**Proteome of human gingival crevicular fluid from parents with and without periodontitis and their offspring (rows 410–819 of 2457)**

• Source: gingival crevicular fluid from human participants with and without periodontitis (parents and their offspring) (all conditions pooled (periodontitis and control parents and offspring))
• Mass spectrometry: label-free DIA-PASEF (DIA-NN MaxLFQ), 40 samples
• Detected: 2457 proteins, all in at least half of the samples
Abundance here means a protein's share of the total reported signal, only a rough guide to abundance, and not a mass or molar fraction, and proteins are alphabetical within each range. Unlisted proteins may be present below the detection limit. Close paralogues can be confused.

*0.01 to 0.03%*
• 30S
• A2ML1 (Alpha-2-macroglobulin-like protein 1)
• ACADM (Medium-chain specific acyl-CoA dehydrogenase, mitochondrial)
• ACADVL (Very long-chain specific acyl-CoA dehydrogenase, mitochondrial)
• ACAT2 (Acetyl-CoA acetyltransferase, cytosolic)
• ACLY (ATP-citrate synthase)
• ACO2 (Aconitate hydratase, mitochondrial)
• ACOT7 (Cytosolic acyl coenzyme A thioester hydrolase)
• ACSL1 (Long-chain-fatty-acid--CoA ligase 1)
• ACTL6A (Actin-like protein 6A)
• ACTR1A (Alpha-centractin)
• ACTR2 (Actin-related protein 2)
• AK1 (Adenylate kinase isoenzyme 1)
• ALDH1A1 (Aldehyde dehydrogenase 1A1)
• ALDH2 (Aldehyde dehydrogenase, mitochondrial)
• ALDH3A1 (Aldehyde dehydrogenase, dimeric NADP-preferring)
• ALOX15B (Polyunsaturated fatty acid lipoxygenase ALOX15B)
• AMBP (Protein AMBP)
• AMPD3 (AMP deaminase 3)
• ANK1 (Ankyrin-1)
• ANP32A (Acidic leucine-rich nuclear phosphoprotein 32 family member A)
• ANXA4 (Annexin A4)
• ANXA7 (Annexin A7)
• AP2B1 (AP-2 complex subunit beta)
• AP2M1 (AP-2 complex subunit mu)
• APEH (Acylamino-acid-releasing enzyme)
• APEX1 (DNA repair nuclease/redox regulator APEX1)
• ARCN1 (Coatomer subunit delta)
• ARHGAP17 (Rho GTPase-activating protein 17)
• ARPC3 (Actin-related protein 2/3 complex subunit 3)
• ASAH1 (Acid ceramidase)
• ATIC (Bifunctional purine biosynthesis protein ATIC)
• ATP1A1 (Sodium/potassium-transporting ATPase subunit alpha-1)
• ATP2A3 (Sarcoplasmic/endoplasmic reticulum calcium ATPase 3)
• ATP5ME (ATP synthase F(0) complex subunit e, mitochondrial)
• ATP5PD (ATP synthase peripheral stalk subunit d, mitochondrial)
• ATP6V0D1 (V-type proton ATPase subunit d 1)
• ATP6V1A (V-type proton ATPase catalytic subunit A)
• ATP6V1B2 (V-type proton ATPase subunit B, brain isoform)
• BACC1 (BPTF-associated chromatin complex component 1)
• BCHE (Cholinesterase)
• BLVRA (Biliverdin reductase A)
• BPGM (Bisphosphoglycerate mutase)
• BPIFB2 (BPI fold-containing family B member 2)
• BST1 (ADP-ribosyl cyclase/cyclic ADP-ribose hydrolase 2)
• C1R (Complement C1r subcomponent)
• C4B (Complement C4-B)
• C7 (Complement component C7)
• C8A (Complement component C8 alpha chain)
• C8B (Complement component C8 beta chain)
• CA6 (Carbonic anhydrase 6)
• CAB39 (Calcium-binding protein 39)
• CALU (Calumenin)
• CAPZA2 (F-actin-capping protein subunit alpha-2)
• CARHSP1 (Calcium-regulated heat-stable protein 1)
• CASP1 (Caspase-1)
• CAST (Calpastatin)
• CCT3 (T-complex protein 1 subunit gamma)
• CCT4 (T-complex protein 1 subunit delta)
• CCT5 (T-complex protein 1 subunit epsilon)
• CCT7 (T-complex protein 1 subunit eta)
• CDH1 (Cadherin-1)
• CHI3L1 (Chitinase-3-like protein 1)
• CHIT1 (Chitotriosidase-1)
• CKAP4 (Cytoskeleton-associated protein 4)
• CLCA4 (Calcium-activated chloride channel regulator 4)
• CLIP1 (CAP-Gly domain-containing linker protein 1)
• CNDP2 (Cytosolic non-specific dipeptidase)
• COPA (Coatomer subunit alpha)
• COPB2 (Coatomer subunit beta')
• CORO1C (Coronin-1C)
• COX4I1 (Cytochrome c oxidase subunit 4 isoform 1, mitochondrial)
• CPB2 (Carboxypeptidase B2)
• CPN1 (Carboxypeptidase N catalytic chain)
• CPNE1 (Copine-1)
• CRYAB (Alpha-crystallin B chain)
• CSK (Tyrosine-protein kinase CSK)
• CTNNA1 (Catenin alpha-1)
• CTSS (Cathepsin S)
• CTSZ (Cathepsin Z)
• CYBB (NADPH oxidase 2)
• D-galactose-binding (D-galactose-binding)
• DCTN2 (Dynactin subunit 2)
• DDOST (Dolichyl-diphosphooligosaccharide--protein glycosyltransferase 48 kDa subunit)
• DDX17 (Probable ATP-dependent RNA helicase DDX17)
• DECR1 (2,4-dienoyl-CoA reductase [(3E)-enoyl-CoA-producing], mitochondrial)
• DHRS7 (Dehydrogenase/reductase SDR family member 7)
• DHX9 (ATP-dependent RNA helicase A)
• DMBT1 (Scavenger receptor cysteine-rich domain-containing protein DMBT1)
• DNAJB1 (DnaJ homolog subfamily B member 1)
• DNM2 (Dynamin-2)
• DOK3 (Docking protein 3)
• DPP3 (Dipeptidyl peptidase 3)
• DPYSL2 (Dihydropyrimidinase-related protein 2)
• DSG1 (Desmoglein-1)
• DSTN (Destrin)
• DYNC1H1 (Cytoplasmic dynein 1 heavy chain 1)
• DYSF (Dysferlin)
• EHD1 (EH domain-containing protein 1)
• EIF3CL/EIF3C (Eukaryotic translation initiation factor 3 subunit C-like protein)
• EIF3F (Eukaryotic translation initiation factor 3 subunit F)
• EIF3G (Eukaryotic translation initiation factor 3 subunit G)
• EIF3L (Eukaryotic translation initiation factor 3 subunit L)
• EIF5A (Eukaryotic translation initiation factor 5A-1)
• EIF6 (Eukaryotic translation initiation factor 6)
• Enolase (Enolase)
• EPB41 (Protein 4.1)
• ETFB (Electron transfer flavoprotein subunit beta)
• FAM25A/FAM25C/FAM25G (Protein FAM25A)
• FASN (Fatty acid synthase)
• FCER1G (High affinity immunoglobulin epsilon receptor subunit gamma)
• FCGR3B (Low affinity immunoglobulin gamma Fc region receptor III-B)
• FCN3 (Ficolin-3)
• FDCSP (Follicular dendritic cell secreted peptide)
• FERMT3 (Fermitin family homolog 3)
• FETUB (Fetuin-B)
• FH (Fumarate hydratase, mitochondrial)
• FKBP2 (Peptidyl-prolyl cis-trans isomerase FKBP2)
• Flagellar (Flagellar)
• Flavodoxin (Flavodoxin)
• FLII (Protein flightless-1 homolog)
• FLNB (Filamin-B)
• FLOT1 (Flotillin-1)
• FLOT2 (Flotillin-2)
• FMNL1 (Formin-like protein 1)
• FSCN1 (Fascin)
• FTH1 (Ferritin heavy chain)
• FUBP1 (Far upstream element-binding protein 1)
• GANAB (Neutral alpha-glucosidase AB)
• GBE1 (1,4-alpha-glucan-branching enzyme)
• GET3 (ATPase GET3)
• GFUS (GDP-L-fucose synthase)
• GGH (Gamma-glutamyl hydrolase)
• GLIPR2 (Golgi-associated plant pathogenesis-related protein 1)
• GLOD4 (Glyoxalase domain-containing protein 4)
• GLTP (Glycolipid transfer protein)
• GLUD1 (Glutamate dehydrogenase 1, mitochondrial)
• GMPPB (Mannose-1-phosphate guanylyltransferase catalytic subunit beta)
• GOT1 (Aspartate aminotransferase, cytoplasmic)
• GPLD1 (Phosphatidylinositol-glycan-specific phospholipase D)
• GRB2 (Growth factor receptor-bound protein 2)
• GSR (Glutathione reductase, mitochondrial)
• GSS (Glutathione synthetase)
• GSTM5 (Glutathione S-transferase Mu 5)
• H1-0 (Histone H1.0)
• H1-10 (Histone H1.10)
• HADHA (Trifunctional enzyme subunit alpha, mitochondrial)
• HADHB (Trifunctional enzyme subunit beta, mitochondrial)
• HCLS1 (Hematopoietic lineage cell-specific protein)
• HDGF (Hepatoma-derived growth factor)
• HEBP2 (Heme-binding protein 2)
• HK3 (Hexokinase-3)
• HLA-C (HLA class I histocompatibility antigen, C alpha chain)
• HMGB1 (High mobility group protein B1)
• HNRNPA1 (Heterogeneous nuclear ribonucleoprotein A1)
• HNRNPC (Heterogeneous nuclear ribonucleoproteins C1/C2)
• HNRNPD (Heterogeneous nuclear ribonucleoprotein D0)
• HNRNPDL (Heterogeneous nuclear ribonucleoprotein D-like)
• HNRNPK (Heterogeneous nuclear ribonucleoprotein K)
• HNRNPL (Heterogeneous nuclear ribonucleoprotein L)
• HNRNPM (Heterogeneous nuclear ribonucleoprotein M)
• HNRNPR (Heterogeneous nuclear ribonucleoprotein R)
• HNRNPU (Heterogeneous nuclear ribonucleoprotein U)
• HP1BP3 (Heterochromatin protein 1-binding protein 3)
• HSPA2 (Heat shock-related 70 kDa protein 2)
• HSPA4 (Heat shock 70 kDa protein 4)
• HSPA9 (Stress-70 protein, mitochondrial)
• HSPD1 (60 kDa heat shock protein, mitochondrial)
• HSPH1 (Heat shock protein 105 kDa)
• ICAM3 (Intercellular adhesion molecule 3)
• IDH1 (Isocitrate dehydrogenase [NADP] cytoplasmic)
• IDH2 (Isocitrate dehydrogenase [NADP], mitochondrial)
• IGHD (Immunoglobulin heavy constant delta)
• IGKV1-17 (Immunoglobulin kappa variable 1-17)
• IGLV3-10 (Immunoglobulin lambda variable 3-10)
• IGLV3-25 (Immunoglobulin lambda variable 3-25)
• IGLV8-61 (Immunoglobulin lambda variable 8-61)
• IL16 (Pro-interleukin-16)
• IL36A (Interleukin-36 alpha)
• ILF2 (Interleukin enhancer-binding factor 2)
• IMPA1 (Inositol monophosphatase 1)
• IMPDH2 (Inosine-5'-monophosphate dehydrogenase 2)
• ITIH3 (Inter-alpha-trypsin inhibitor heavy chain H3)
• KIF5B (Kinesin-1 heavy chain)
• KLK13 (Kallikrein-13)
• KRT8 (Keratin, type II cytoskeletal 8)
• L-lactate (L-lactate)
• LAMA3 (Laminin subunit alpha-3)
• LAMB3 (Laminin subunit beta-3)
• LAMC2 (Laminin subunit gamma-2)
• LAMP1 (Lysosome-associated membrane glycoprotein 1)
• LAMP2 (Lysosome-associated membrane glycoprotein 2)
• LAP3 (Cytosol aminopeptidase)
• LBR (Delta(14)-sterol reductase LBR)
• LGALS1 (Galectin-1)
• LGALS3BP (Galectin-3-binding protein)
• LMAN2 (Vesicular integral-membrane protein VIP36)
• LMNB2 (Lamin-B2)
• LPA (Apolipoprotein(a))
• LRRC59 (Leucine-rich repeat-containing protein 59)
• LSP1 (Lymphocyte-specific protein 1)
• LYN (Tyrosine-protein kinase Lyn)
• LYPLA1 (Acyl-protein thioesterase 1)
• MAPK14 (Mitogen-activated protein kinase 14)
• MAPRE1 (Microtubule-associated protein RP/EB family member 1)
• MAT2B (Methionine adenosyltransferase 2 subunit beta)
• MMP12 (Macrophage metalloelastase)
• MTHFD1 (C-1-tetrahydrofolate synthase, cytoplasmic)
• NACA (Nascent polypeptide-associated complex subunit alpha, muscle-specific form)
• NAD-specific (NAD-specific)
• NANS (N-acetylneuraminate-9-phosphate synthase)
• NAP1L1 (Nucleosome assembly protein 1-like 1)
• NAP1L4 (Nucleosome assembly protein 1-like 4)
• NAPA (Alpha-soluble NSF attachment protein)
• NAPRT (Nicotinate phosphoribosyltransferase)
• NCL (Nucleolin)
• NDRG1 (Protein NDRG1)
• NDRG2 (Protein NDRG2)
• NEDD8 (Ubiquitin-like protein NEDD8)
• NIBAN2 (Protein Niban 2)
• NME1 (Nucleoside diphosphate kinase A)
• NME2P1/NME2 (Putative nucleoside diphosphate kinase)
• NPM1 (Nucleophosmin)
• NRAS (GTPase NRas)
• NSFL1C (NSFL1 cofactor p47)
• NUCB1 (Nucleobindin-1)
• NUDT5 (ADP-sugar pyrophosphatase)
• OLA1 (Obg-like ATPase 1)
• OLFM4 (Olfactomedin-4)
• OSTF1 (Osteoclast-stimulating factor 1)
• OTUB1 (Ubiquitin thioesterase OTUB1)
• OXSR1 (Serine/threonine-protein kinase OSR1)
• PA2G4 (Proliferation-associated protein 2G4)
• PABPC1 (Polyadenylate-binding protein 1)
• PAFAH1B2 (Platelet-activating factor acetylhydrolase IB subunit alpha2)
• PAFAH1B3 (Platelet-activating factor acetylhydrolase IB subunit alpha1)
• PAK2 (Serine/threonine-protein kinase PAK 2)
• PARK7 (Parkinson disease protein 7)
• PCBP2 (Poly(rC)-binding protein 2)
• PCMT1 (Protein-L-isoaspartate(D-aspartate) O-methyltransferase)
• PDIA4 (Protein disulfide-isomerase A4)
• PDXK (Pyridoxal kinase)
• PGLYRP2 (N-acetylmuramoyl-L-alanine amidase)
• PGM1 (Phosphoglucomutase-1)
• PGM2 (Phosphopentomutase)
• PHB1 (Prohibitin 1)
• PHB2 (Prohibitin-2)
• Phosphocarrier (Phosphocarrier)
• Phosphoenolpyruvate (Phosphoenolpyruvate)
• PLBD1 (Phospholipase B-like 1)
• PNP (Purine nucleoside phosphorylase)
• POF1B (Protein POF1B)
• PON3 (Serum paraoxonase/lactonase 3)
• POSTN (Periostin)
• PPA1 (Inorganic pyrophosphatase)
• PPP1CA (Serine/threonine-protein phosphatase PP1-alpha catalytic subunit)
• PPP2R1A (Serine/threonine-protein phosphatase 2A 65 kDa regulatory subunit A alpha isoform)
• PPP3CA (Protein phosphatase 3 catalytic subunit alpha)
• PRKCSH (Glucosidase 2 subunit beta)
• PSMA1 (Proteasome subunit alpha type-1)
• PSMA2 (Proteasome subunit alpha type-2)
• PSMA3 (Proteasome subunit alpha type-3)
• PSMA4 (Proteasome subunit alpha type-4)
• PSMA5 (Proteasome subunit alpha type-5)
• PSMA6 (Proteasome subunit alpha type-6)
• PSMB2 (Proteasome subunit beta type-2)
• PSMB4 (Proteasome subunit beta type-4)
• PSMB6 (Proteasome subunit beta type-6)
• PSMB8 (Proteasome subunit beta type-8)
• PSMC1 (26S proteasome regulatory subunit 4)
• PSMC2 (26S proteasome regulatory subunit 7)
• PSMC3 (26S proteasome regulatory subunit 6A)
• PSMC5 (26S proteasome regulatory subunit 8)
• PSMD1 (26S proteasome non-ATPase regulatory subunit 1)
• PSMD11 (26S proteasome non-ATPase regulatory subunit 11)
• PSMD13 (26S proteasome non-ATPase regulatory subunit 13)
• PSMD4 (26S proteasome non-ATPase regulatory subunit 4)
• PSMD6 (26S proteasome non-ATPase regulatory subunit 6)
• PSMD7 (26S proteasome non-ATPase regulatory subunit 7)
• PSME2 (Proteasome activator complex subunit 2)
• PTBP1 (Polypyrimidine tract-binding protein 1)
• PZP (Pregnancy zone protein)
• RAB10 (Ras-related protein Rab-10)
• RAB14 (Ras-related protein Rab-14)
• RAB18 (Ras-related protein Rab-18)
• RAB2A (Ras-related protein Rab-2A)
• RAB31 (Ras-related protein Rab-31)
• RAB35 (Ras-related protein Rab-35)
• RAB3D (Ras-related protein Rab-3D)
• RAB5C (Ras-related protein Rab-5C)
• RAB6A (Ras-related protein Rab-6A)
• RAB8B (Ras-related protein Rab-8B)
• RACK1 (Small ribosomal subunit protein RACK1)
• RANBP1 (Ran-specific GTPase-activating protein)
• RBBP4 (Histone-binding protein RBBP4)
• RBP4 (Retinol-binding protein 4)
• RNPEP (Aminopeptidase B)
• RPL11 (Large ribosomal subunit protein uL5)
• RPL12 (Large ribosomal subunit protein uL11)
• RPL13 (Large ribosomal subunit protein eL13)
• RPL13A (Large ribosomal subunit protein uL13)
• RPL14 (Large ribosomal subunit protein eL14)
• RPL15 (Large ribosomal subunit protein eL15)
• RPL19 (Large ribosomal subunit protein eL19)
• RPL22 (Large ribosomal subunit protein eL22)
• RPL3 (Large ribosomal subunit protein uL3)
• RPL31 (Large ribosomal subunit protein eL31)
• RPL4 (Large ribosomal subunit protein uL4)
• RPL7A (Large ribosomal subunit protein eL8)
• RPL8 (Large ribosomal subunit protein uL2)
• RPL9 (Large ribosomal subunit protein uL6)
• RPLP0 (Large ribosomal subunit protein uL10)
• RPN1 (Dolichyl-diphosphooligosaccharide--protein glycosyltransferase subunit 1)
• RPS14 (Small ribosomal subunit protein uS11)
• RPS15A (Small ribosomal subunit protein uS8)
• RPS16 (Small ribosomal subunit protein uS9)
• RPS23 (Small ribosomal subunit protein uS12)
• RPS3 (Small ribosomal subunit protein uS3)
• RPS4X (Small ribosomal subunit protein eS4, X isoform)
• RPS5 (Small ribosomal subunit protein uS7)
• RPS6 (Small ribosomal subunit protein eS6)
• RPS7 (Small ribosomal subunit protein eS7)
• RSU1 (Ras suppressor protein 1)
• RTN3 (Reticulon-3)
• RUVBL1 (RuvB-like 1)
• S100A16 (Protein S100-A16)
• S100A4 (Protein S100-A4)
• SAA4 (Serum amyloid A-4 protein)
• SAR1A (Small COPII coat GTPase SAR1A)
• SARS1 (Serine--tRNA ligase, cytoplasmic)
• SBSN (Suprabasin)
• SELENBP1 (Methanethiol oxidase)
• SEPTIN6 (Septin-6)
• SEPTIN7 (Septin-7)
• SEPTIN9 (Septin-9)
• SEQF1075_00869
• SEQF1848_00121
• SERPINA7 (Thyroxine-binding globulin)
• SERPINB10 (Serpin B10)
• SERPINB13 (Serpin B13)
• SETSIP/SET (Protein SETSIP)
• SFPQ (Splicing factor, proline- and glutamine-rich)
• SH3BGRL (Adapter SH3BGRL)
• SH3GL1 (Endophilin-A2)
• SLC25A3 (Solute carrier family 25 member 3)
• SLC25A6 (ADP/ATP translocase 3)
• SLC2A1 (Solute carrier family 2, facilitated glucose transporter member 1)
• SLC2A3/SLC2A14 (Solute carrier family 2, facilitated glucose transporter member 3)
• SLK (STE20-like serine/threonine-protein kinase)
• SND1 (Staphylococcal nuclease domain-containing protein 1)
• SPTA1 (Spectrin alpha chain, erythrocytic 1)
• SPTAN1 (Spectrin alpha chain, non-erythrocytic 1)
• SPTB (Spectrin beta chain, erythrocytic)
• SPTBN1 (Spectrin beta chain, non-erythrocytic 1)
• SQOR (Sulfide:quinone oxidoreductase, mitochondrial)
• SRI (Sorcin)
• SRSF1 (Serine/arginine-rich splicing factor 1)
• SRSF3 (Serine/arginine-rich splicing factor 3)
• SRSF5 (Serine/arginine-rich splicing factor 5)
• ST13/ST13P4 (Hsc70-interacting protein)
• STAT1 (Signal transducer and activator of transcription 1-alpha/beta)
• STIP1 (Stress-induced-phosphoprotein 1)
• STK4 (Serine/threonine-protein kinase 4)
• STMN1 (Stathmin)
• STRAP (Serine-threonine kinase receptor-associated protein)
• STRN (Striatin)
• STX7 (Syntaxin-7)
• SULT1A1 (Sulfotransferase 1A1)
• SYNCRIP (Heterogeneous nuclear ribonucleoprotein Q)
• TAF15 (TATA-binding protein-associated factor 2N)
• TFRC (Transferrin receptor protein 1)
• TGM2 (Protein-glutamine gamma-glutamyltransferase 2)
• TKFC (Triokinase/FMN cyclase)
• TMOD3 (Tropomodulin-3)
• TMX1 (Thioredoxin-related transmembrane protein 1)
• TOLLIP (Toll-interacting protein)
• TPD52L2 (Tumor protein D54)
• TPM3 (Tropomyosin alpha-3 chain)
• TPM4 (Tropomyosin alpha-4 chain)
• TPP1 (Tripeptidyl-peptidase 1)
• Trehalose (Trehalose)
• TRIM28 (Transcription intermediary factor 1-beta)
• TRIM29 (Tripartite motif-containing protein 29)
• TSN (Translin)
• TSPO (Translocator protein)
• TUBB2A (Tubulin beta-2A chain)
• TXNDC12 (Thioredoxin domain-containing protein 12)
• TXNL1 (Thioredoxin-like protein 1)
• U2AF2 (Splicing factor U2AF 65 kDa subunit)
• UBA6 (Ubiquitin-like modifier-activating enzyme 6)
• UBE2I (SUMO-conjugating enzyme UBC9)
• UBE2L3 (Ubiquitin-conjugating enzyme E2 L3)
• UGDH (UDP-glucose 6-dehydrogenase)
• UGGT1 (UDP-glucose:glycoprotein glucosyltransferase 1)
• USO1 (General vesicular transport factor p115)
• USP14 (Ubiquitin carboxyl-terminal hydrolase 14)
• USP5 (Ubiquitin carboxyl-terminal hydrolase 5)
• UTRN (Utrophin)
• VAPA (Vesicle-associated membrane protein-associated protein A)
• VARS1 (Valine--tRNA ligase)
• VDAC1 (Non-selective voltage-gated ion channel VDAC1)
• VNN2 (Pantetheine hydrolase VNN2)
• VPS35 (Vacuolar protein sorting-associated protein 35)
• VPS4B (Vacuolar protein sorting-associated protein 4B)
• XRCC5 (X-ray repair cross-complementing protein 5)
• XRCC6 (X-ray repair cross-complementing protein 6)
• Y-FGCZCont00124
• YARS1 (Tyrosine--tRNA ligase, cytoplasmic)
• ZNF185 (Zinc finger protein 185)
• ZYX (Zyxin)